Uncharacterized protein B0464.6 (B0464.6), Caenorhabditis elegans

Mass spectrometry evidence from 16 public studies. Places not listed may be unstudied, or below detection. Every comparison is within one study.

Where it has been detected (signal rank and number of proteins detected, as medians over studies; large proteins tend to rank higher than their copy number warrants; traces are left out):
- gonad | no. 1500 of 2500 (1 study)
- whole animal | no. 2400 of 5500 (2 studies, 1800 to 3100)
- whole organism | no. 2500 of 4500 (3 studies, 2400 to 3000)
- young adult | no. 2900 of 5200 (2 studies, 2300 to 3400)
- L4 larva | no. 3300 of 6000 (1 study)
- whole body | no. 3300 of 5200 (3 studies, 2900 to 3500)

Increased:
- day 6 vs day 0, wild type [insoluble protein aggregates from Caenorhabditis elegans]: 1.5x (n=3)
- daf-2(e1370) vs wild type, both at day 15 of adulthood [whole adult C. elegans worms]: 5.8x (n=4)

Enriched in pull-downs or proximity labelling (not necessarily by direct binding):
- TurboID::NPP-14 pull-down vs TurboID::PIE-1 3'UTR control [TurboID proximity-labelling pull-downs from adult Caenorhabditis elegans]: 2.7x (n=3)
- SUTU-7::TurboID pull-down vs rab-3 promoter TurboID control pull-down [streptavidin pull-downs from whole-worm lysates of Caenorhabditis elegans]: 23x (n=3)
- UNC-45-miniTurbo proximity labelling vs UNC-45-FLAG negative control [streptavidin pull-downs from young adult Caenorhabditis elegans with transgenes expressed in body wall muscle]: quantified only in UNC-45 miniTurbo (n=5)
- UNC-45-miniTurbo proximity labelling vs muscle cytosolic TurboID [streptavidin pull-downs from young adult Caenorhabditis elegans with transgenes expressed in body wall muscle]: quantified only in UNC-45 miniTurbo (n=5)

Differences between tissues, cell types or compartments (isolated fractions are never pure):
- gonad vs intestine, tissue pooled from five worms [Caenorhabditis elegans]: quantified only in gonad, 5 worms (n=4)